Title: LOC_Os03g51950 (Expressed protein), Oryza sativa

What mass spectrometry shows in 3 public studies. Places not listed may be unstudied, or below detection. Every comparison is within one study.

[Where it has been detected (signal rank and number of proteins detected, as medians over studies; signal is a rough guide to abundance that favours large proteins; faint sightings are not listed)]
- leaf	rank 1100 of 4500 (2 studies, 550 to 1600)
- seedling	rank 1200 of 4200 (1 study)
- leaf (Oryza sativa with Magnaporthe oryzae)	rank 930 of 2300 (1 study)